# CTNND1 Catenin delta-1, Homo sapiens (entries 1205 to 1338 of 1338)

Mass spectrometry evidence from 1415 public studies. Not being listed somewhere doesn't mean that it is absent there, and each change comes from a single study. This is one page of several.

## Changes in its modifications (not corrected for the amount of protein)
• S352 phosphorylation (O60716): DYRK1A(WT)-SFB overexpression vs parental — human RPE-1 retinal pigment epithelial cells — 1.7× higher (n=4)
• S352 phosphorylation (O60716): kinase-dead DYRK1A(K188R)-SFB vs wild-type DYRK1A-SFB overexpression — human RPE-1 retinal pigment epithelial cells — 1.8× lower (n=4)
• S352 phosphorylation (O60716): 2 µM rosiglitazone vs solvent control — differentiated human SGBS adipocytes at day 12 — 2.5× lower (n=4)
• S352 phosphorylation (O60716): differentiated adipocytes (solvent) vs preadipocytes — differentiated human SGBS adipocytes at day 12 vs human SGBS preadipocytes — 3.8× lower (n=4)
• S352 phosphorylation (O60716): 4 days vs 0 min of differentiation — human pluripotent stem cells differentiating into cerebral organoids — 2× higher (n=4)
• S352 phosphorylation (O60716): MRTX1257 (24 h) vs DMSO — human SW837 colorectal cancer cells — 2.9× higher (n=4)
• S352 phosphorylation (O60716): MRTX1257 (72 h) vs DMSO — human SW837 colorectal cancer cells — 2.6× higher (n=4)
• S352 phosphorylation (O60716): FGF7 for 72 h vs untreated, wild type — human T47D breast cancer cells — 4.9× lower (n=3)
• S4 phosphorylation (O60716): USP7 inhibitor (4 h) vs untreated — human retinal pigment epithelial cells — 1.7× higher (n=2)
• S4 phosphorylation (O60716): okadaic acid vs untreated — human retinal pigment epithelial cells — 4.1× higher (n=3)
• S4 phosphorylation (O60716): DYRK1A shRNA vs scramble control, both with doxycycline for 72 h — human U251 glioblastoma cells carrying doxycycline-inducible shRNA — 4.1× lower (n=4)
• S47 phosphorylation (O60716): DYRK1B-SFB overexpression (doxycycline, 36 h) vs DYRK1B control line — human RPE1 epithelial cells — 1.9× higher (n=2)
• S617 phosphorylation (O60716): 10% serum (10 min) vs untreated — human cardiac myocytes (HCM) in culture — 3× lower (n=4)
• S847 phosphorylation (O60716): monkeypox virus infection (12 h) vs mock — human foreskin fibroblast HFF-1 cells — 1.9× lower (n=5)
• S847 phosphorylation (O60716): ETC-159 (56 h) vs vehicle — orthotopic xenograft tumours of human HPAF-II pancreatic cancer cells in NSG mice — 1.9× higher (n=5)
• S857 phosphorylation (O60716): HBSS starvation (1 h) vs fed DMEM — human A549 cells — 2.3× higher (n=6)
• S857 phosphorylation (O60716): 10% serum (10 min) vs untreated — human cardiac myocytes (HCM) in culture — 2.2× lower (n=4)
• S857 phosphorylation (O60716): 10% serum (10 min) vs untreated — human ML-1 cells — 1.6× lower (n=4)
• S857 phosphorylation (O60716): cisplatin for 24 h vs untreated, V5-CT45 cells — human OVCAR5 ovarian cancer cells — 1.9× lower (n=4)
• S857 phosphorylation (O60716): USP7 inhibitor (2 h) vs untreated — human retinal pigment epithelial cells — 1.3× higher (n=3)
• S857 phosphorylation (O60716): USP7 inhibitor (4 h) vs untreated — human retinal pigment epithelial cells — 1.4× higher (n=2)
• S857 phosphorylation (O60716): DYRK1B-SFB overexpression (doxycycline, 36 h) vs DYRK1B control line — human RPE1 epithelial cells — 1.5× lower (n=2)
• S859 phosphorylation (O60716): ionizing irradiation vs not irradiated, scrambled shRNA — human ACHN kidney cancer cells with scrambled shRNA — 6.3× higher (n=4)
• S861 phosphorylation (O60716): HBSS starvation (1 h) vs fed DMEM — human A549 cells — 2.2× higher (n=6)
• S861 phosphorylation (O60716): Salmonella infection (30 min) vs uninfected — human HCT116 cells — 2.1× higher (n=3)
• S864 phosphorylation (O60716): Salmonella infection (30 min) vs uninfected — human HCT116 cells — 1.7× higher (n=3)
• S864 phosphorylation (O60716): lapatinib (24 h) vs DMSO — human OE19 oesophageal adenocarcinoma cells — 2× higher (n=3)
• S864 phosphorylation (O60716): DYRK1A(WT)-SFB overexpression vs parental — human RPE-1 retinal pigment epithelial cells — 1.6× higher (n=4)
• S864 phosphorylation (O60716): kinase-dead DYRK1A(K188R)-SFB vs wild-type DYRK1A-SFB overexpression — human RPE-1 retinal pigment epithelial cells — 1.7× lower (n=4)
• S864 phosphorylation (O60716): hypertonic shock for 5 min vs untreated control — human WTC11 induced pluripotent stem cells in pluripotency medium — 4.1× higher (n=4)
• S879 phosphorylation (O60716): HBSS starvation (1 h) vs fed DMEM — human A549 cells — 2.8× higher (n=6)
• S879 phosphorylation (O60716): CRP-XL (10 µg/ml, 5 min) vs resting — washed blood platelets from healthy adult volunteers — 4.3× higher (n=5)
• S895 phosphorylation (O60716): Salmonella infection (30 min) vs uninfected — human HCT116 cells — 1.6× lower (n=3)
• S895 phosphorylation (O60716): Salmonella infection for 2 h vs 30 min — human HCT116 cells — 1.6× higher (n=3)
• S895 phosphorylation (O60716): 10% serum (10 min) vs untreated — human ML-1 cells — 2.3× lower (n=4)
• S899 phosphorylation (O60716): CT45 siRNA vs control siRNA, untreated — human 59M ovarian cancer cells — 1.6× lower (n=4)
• S899 phosphorylation (O60716): 10% serum (10 min) vs untreated — human cardiac myocytes (HCM) in culture — 1.8× lower (n=4)
• S899 phosphorylation (O60716): VEGFA (5 min) vs untreated — human coronary artery endothelial cells in culture — 2.2× lower (n=4)
• S899 phosphorylation (O60716): VEGFA (15 min) vs untreated — human coronary artery endothelial cells in culture — 2.4× lower (n=4)
• S899 phosphorylation (O60716): orthochromatic stage vs polychromatophilic stage — FACS-sorted erythroid cells from in vitro differentiation of human CD34+ hematopoietic stem and progenitor cells — 3× lower (n=4)
• S899 phosphorylation (O60716): monkeypox virus infection (24 h) vs mock — human foreskin fibroblast HFF-1 cells — 1.8× higher (n=5)
• S899 phosphorylation (O60716): 10% serum (10 min) vs untreated — human ML-1 cells — 2.1× lower (n=4)
• S899 phosphorylation (O60716): lapatinib (24 h) vs DMSO — human OE19 oesophageal adenocarcinoma cells — 1.6× higher (n=3)
• S899 phosphorylation (O60716): USP7 inhibitor (2 h) vs untreated — human retinal pigment epithelial cells — 1.3× higher (n=3)
• S899 phosphorylation (O60716): USP7 inhibitor (4 h) vs untreated — human retinal pigment epithelial cells — 1.4× higher (n=2)
• S899 phosphorylation (O60716): okadaic acid vs untreated — human retinal pigment epithelial cells — 2.1× higher (n=3)
• S899 phosphorylation (O60716): 8 days vs 0 min of differentiation — human pluripotent stem cells differentiating into cerebral organoids — 1.4× lower (n=4)
• S899 phosphorylation (O60716): MRTX1257 (24 h) vs DMSO — human SW837 colorectal cancer cells — 1.4× lower (n=4)
• S899 phosphorylation (O60716): MRTX1257 (72 h) vs DMSO — human SW837 colorectal cancer cells — 2× lower (n=4)
• S899 phosphorylation (O60716): 10 µM ALGERNON (72 h) vs untreated — human U251 glioblastoma cells — 1.8× lower (n=4)
• S920 phosphorylation (O60716): carboplatin vs untreated, control siRNA — human 59M ovarian cancer cells — 4.2× lower (n=4)
• S920 phosphorylation (O60716): 10% serum (10 min) vs untreated — human cardiac myocytes (HCM) in culture — 2.5× lower (n=4)
• S920 phosphorylation (O60716): VEGFA (15 min) vs untreated — human coronary artery endothelial cells in culture — 3.3× lower (n=4)
• S920 phosphorylation (O60716): 10% serum (10 min) vs untreated — human HaCaT cells — 1.6× lower (n=4)
• S920 phosphorylation (O60716): Salmonella infection for 2 h vs 30 min — human HCT116 cells — 1.5× higher (n=3)
• S920 phosphorylation (O60716): cardiac progenitor cell EVs (30 min) vs PBS — human HMEC-1 microvascular endothelial cells — 1.6× lower (n=3)
• S920 phosphorylation (O60716): 10% serum (10 min) vs untreated — human ML-1 cells — 2.1× lower (n=4)
• S920 phosphorylation (O60716): lapatinib (24 h) vs DMSO — human OE19 oesophageal adenocarcinoma cells — 2.5× higher (n=3)
• S920 phosphorylation (O60716): cisplatin for 24 h vs untreated, V5 control cells — human OVCAR5 ovarian cancer cells — 1.7× higher (n=4)
• S920 phosphorylation (O60716): vvDD-IL2 vaccinia virus infection vs mock — human PANC-1 pancreatic carcinoma cells — 1.5× lower (n=4)
• S920 phosphorylation (O60716): DYRK1B-SFB overexpression (doxycycline, 36 h) vs DYRK1B control line — human RPE1 epithelial cells — 1.3× lower (n=2)
• S920 phosphorylation (O60716): 2 µM rosiglitazone vs solvent control — differentiated human SGBS adipocytes at day 12 — 2.3× lower (n=4)
• S920 phosphorylation (O60716): 8 days vs 0 min of differentiation — human pluripotent stem cells differentiating into cerebral organoids — 1.4× lower (n=4)
• T177 phosphorylation (O60716): CT45 siRNA vs control siRNA, untreated — human 59M ovarian cancer cells — 2.2× lower (n=4)
• T177 phosphorylation (O60716): Prostetin (250 nM, 1 h) vs DMSO, both stimulated with bFGF — human D425 medulloblastoma cells — 2.7× lower (n=3)
• T177 phosphorylation (O60716): Salmonella infection (30 min) vs uninfected — human HCT116 cells — 2.2× lower (n=3)
• T177 phosphorylation (O60716): 10 µM L41 (72 h) vs untreated — human U251 glioblastoma cells — 2× higher (n=4)
• T201 phosphorylation (O60716): 10% serum (10 min) vs untreated — human HaCaT cells — 1.7× higher (n=4)
• T308 phosphorylation (O60716): DYRK1B-SFB overexpression (doxycycline, 36 h) vs DYRK1B control line — human RPE1 epithelial cells — 2.2× higher (n=2)
• T310 phosphorylation (O60716): 10% serum (10 min) vs untreated — human cardiac myocytes (HCM) in culture — 16× lower (n=4)
• T310 phosphorylation (O60716): MRTX1257 (24 h) vs DMSO — human NCI-H358 lung cancer cells — 1.3× higher (n=4)
• T310 phosphorylation (O60716): 10% serum (10 min) vs untreated — human HaCaT cells — 2.6× lower (n=4)
• T310 phosphorylation (O60716): 10% serum (10 min) vs untreated — human HepG2 cells — 4.3× lower (n=4)
• T310 phosphorylation (O60716): USP7 inhibitor (2 h) vs untreated — human retinal pigment epithelial cells — 1.6× higher (n=3)
• T310 phosphorylation (O60716): USP7 inhibitor (4 h) vs untreated — human retinal pigment epithelial cells — 2.4× higher (n=2)
• T310 phosphorylation (O60716): okadaic acid vs untreated — human retinal pigment epithelial cells — 3× higher (n=3)
• T310 phosphorylation (O60716): DYRK1A(WT)-SFB overexpression vs parental — human RPE-1 retinal pigment epithelial cells — 2.5× higher (n=4)
• T310 phosphorylation (O60716): kinase-dead DYRK1A(K188R)-SFB vs wild-type DYRK1A-SFB overexpression — human RPE-1 retinal pigment epithelial cells — 2.7× lower (n=4)
• T310 phosphorylation (O60716): 8 days vs 0 min of differentiation — human pluripotent stem cells differentiating into cerebral organoids — 1.3× lower (n=4)
• T59 phosphorylation (O60716): HBSS starvation (1 h) vs fed DMEM — human A549 cells — 2.3× lower (n=6)
• T59 phosphorylation (O60716): Prostetin (250 nM, 1 h) vs DMSO, both stimulated with bFGF — human D425 medulloblastoma cells — 1.7× lower (n=3)
• T611 phosphorylation (O60716): 10% serum (10 min) vs untreated — human BT-474 cells — 2.5× lower (n=4)
• T643 phosphorylation (O60716): 10% serum (10 min) vs untreated — human cardiac myocytes (HCM) in culture — 1.5× higher (n=4)
• T869 phosphorylation (O60716): Salmonella infection (30 min) vs uninfected — human HCT116 cells — 2.3× lower (n=3)
• T869 phosphorylation (O60716): Salmonella infection for 2 h vs 30 min — human HCT116 cells — 1.7× higher (n=3)
• T869 phosphorylation (O60716): cisplatin for 24 h vs untreated, V5-CT45 cells — human OVCAR5 ovarian cancer cells — 4.1× higher (n=4)
• T869 phosphorylation (O60716): DYRK1A(WT)-SFB overexpression vs parental — human RPE-1 retinal pigment epithelial cells — 1.5× higher (n=4)
• T869 phosphorylation (O60716): kinase-dead DYRK1A(K188R)-SFB vs wild-type DYRK1A-SFB overexpression — human RPE-1 retinal pigment epithelial cells — 1.7× lower (n=4)
• T869 phosphorylation (O60716): 2 µM rosiglitazone vs solvent control — differentiated human SGBS adipocytes at day 12 — 2.2× lower (n=4)
• T869 phosphorylation (O60716): differentiated adipocytes (solvent) vs preadipocytes — differentiated human SGBS adipocytes at day 12 vs human SGBS preadipocytes — 3.4× higher (n=4)
• T897 phosphorylation (O60716): 10% serum (10 min) vs untreated — human cardiac myocytes (HCM) in culture — 17× lower (n=4)
• T906 phosphorylation (O60716): hypoxia and glucose deprivation vs normoxia and glucose-replete — human 5637 bladder cancer cells — 3.1× lower (n=3)
• T906 phosphorylation (O60716): HBSS starvation (1 h) vs fed DMEM — human A549 cells — 1.9× lower (n=6)
• T906 phosphorylation (O60716): 10% serum (10 min) vs untreated — human cardiac myocytes (HCM) in culture — 1.9× lower (n=4)
• T906 phosphorylation (O60716): 4 days vs 0 min of differentiation — human pluripotent stem cells differentiating into cerebral organoids — 1.4× lower (n=4)
• T906 phosphorylation (O60716): 8 days vs 0 min of differentiation — human pluripotent stem cells differentiating into cerebral organoids — 1.5× lower (n=4)
• T906 phosphorylation (O60716): LB-100 (4 µM, 12 h) vs untreated — human SW-480 colorectal adenocarcinoma cells — 2.6× higher (n=4)
• T906 phosphorylation (O60716): 10 µM ALGERNON (72 h) vs untreated — human U251 glioblastoma cells — 1.6× higher (n=4)
• T916 phosphorylation (O60716): hypoxia and glucose deprivation vs normoxia and glucose-replete — human 5637 bladder cancer cells — 1.7× higher (n=3)
• T916 phosphorylation (O60716): carboplatin vs untreated, control siRNA — human 59M ovarian cancer cells — 31× higher (n=4)
• T916 phosphorylation (O60716): 10% serum (10 min) vs untreated — human cardiac myocytes (HCM) in culture — 9.5× lower (n=4)
• T916 phosphorylation (O60716): Prostetin (250 nM, 1 h) vs DMSO, both stimulated with bFGF — human D425 medulloblastoma cells — 2.5× lower (n=3)
• T916 phosphorylation (O60716): 10% serum (10 min) vs untreated — human HaCaT cells — 1.7× lower (n=4)
• T916 phosphorylation (O60716): Salmonella infection (30 min) vs uninfected — human HCT116 cells — 2.9× lower (n=3)
• T916 phosphorylation (O60716): Salmonella infection for 2 h vs 30 min — human HCT116 cells — 2.3× higher (n=3)
• T916 phosphorylation (O60716): monkeypox virus infection (24 h) vs mock — human foreskin fibroblast HFF-1 cells — quantified only in mock 24 h (n=5)
• T916 phosphorylation (O60716): cardiac progenitor cell EVs (30 min) vs PBS — human HMEC-1 microvascular endothelial cells — 1.6× lower (n=3)
• T916 phosphorylation (O60716): 10% serum (10 min) vs untreated — human ML-1 cells — 7.1× lower (n=4)
• T916 phosphorylation (O60716): 8 days vs 0 min of differentiation — human pluripotent stem cells differentiating into cerebral organoids — 1.3× lower (n=4)
• T916 phosphorylation (O60716): hypoxia and glucose deprivation vs normoxia and glucose-replete — human T24 bladder cancer cells — 2.9× lower (n=3)
• T916 and/or S920 phosphorylation (O60716): USP7 inhibitor (4 h) vs untreated — human retinal pigment epithelial cells — 1.4× higher (n=2)
• T916 and/or S920 phosphorylation (O60716): okadaic acid vs untreated — human retinal pigment epithelial cells — 1.3× higher (n=3)
• T916 and/or S920 phosphorylation (O60716): insulin (10 nM, 15 min) vs unstimulated — human SH-SY5Y neuroblastoma cells, serum-starved for 4 h — 1.6× lower (n=5)
• T98 phosphorylation (O60716): 10% serum (10 min) vs untreated — human DLD-1 cells — 4× lower (n=4)
• T98 phosphorylation (O60716): vvDD-IL2 vaccinia virus infection vs mock — human PANC-1 pancreatic carcinoma cells — 1.4× lower (n=4)
• T98 phosphorylation (O60716): DYRK1A shRNA vs scramble control, both with doxycycline for 72 h — human U251 glioblastoma cells carrying doxycycline-inducible shRNA — 2.6× lower (n=4)
• Y174 phosphorylation (O60716): PTPRK knockout vs wild type — human MCF10A cells, confluent, 24 h after medium change — 2.6× higher (n=3)
• Y174 phosphorylation (O60716): 1Ins analog (10 nM, 15 min) vs unstimulated — human SH-SY5Y neuroblastoma cells, serum-starved for 4 h — 2.3× lower (n=6)
• Y174 phosphotyrosine (O60716): ETC-159 (56 h) vs vehicle — orthotopic xenograft tumours of human HPAF-II pancreatic cancer cells in NSG mice — quantified only in vehicle (n=5)
• Y221 phosphorylation (O60716): doxycycline-induced KRAS G12D vs vehicle — human iPSC-derived alveolar epithelial type 2 cells carrying doxycycline-inducible KRAS G12D — 1.6× lower (n=4)
• Y228 phosphorylation (O60716): osimertinib-resistant AZR3 vs sensitive parental, both DMSO-treated — human H1975 lung adenocarcinoma cells — 5.9× lower (n=3)
• Y228 phosphorylation (O60716): osimertinib-resistant AZR4 vs sensitive parental, both DMSO-treated — human H1975 lung adenocarcinoma cells — 4.8× lower (n=3)
• Y257 phosphorylation (O60716): regorafenib, selumetinib, vemurafenib and GDC-0994 combination vs vehicle — human SW620 colorectal carcinoma cells — 1.6× lower (n=2)
• Y280 phosphorylation (O60716): imatinib-resistant ImR vs parental K562, both drug-free — human K562 chronic myeloid leukemia cells and their imatinib-resistant derivative ImR — 4.1× higher (n=4)
• Y296 phosphorylation (O60716): USP7 inhibitor (4 h) vs untreated — human retinal pigment epithelial cells — 1.7× higher (n=2)
• Y865 phosphorylation (O60716): 10% serum (10 min) vs untreated — human cardiac myocytes (HCM) in culture — 110× higher (n=4)
• Y865 phosphorylation (O60716): Salmonella infection (30 min) vs uninfected — human HCT116 cells — 2.1× higher (n=3)
• Y865 phosphorylation (O60716): 1Ins analog (10 nM, 15 min) vs unstimulated — human SH-SY5Y neuroblastoma cells, serum-starved for 4 h — 1.6× lower (n=6)
• Y904 phosphorylation (O60716): osimertinib-resistant AZR3 vs sensitive parental, both DMSO-treated — human H1975 lung adenocarcinoma cells — 5.6× lower (n=3)
• Y904 phosphorylation (O60716): osimertinib-resistant AZR4 vs sensitive parental, both DMSO-treated — human H1975 lung adenocarcinoma cells — 2.3× lower (n=3)
• Y904 phosphorylation (O60716): PTPRK knockout vs wild type — human MCF10A cells, confluent, 24 h after medium change — 2.1× higher (n=3)
• Y904 phosphorylation (O60716): DYRK1B-SFB overexpression (doxycycline, 36 h) vs DYRK1B control line — human RPE1 epithelial cells — 1.4× lower (n=2)
• Y96 phosphorylation (O60716): osimertinib-resistant AZR3 vs sensitive parental, both DMSO-treated — human H1975 lung adenocarcinoma cells — 4.6× lower (n=3)
• Y96 phosphorylation (O60716): osimertinib-resistant AZR4 vs sensitive parental, both DMSO-treated — human H1975 lung adenocarcinoma cells — 2.7× lower (n=3)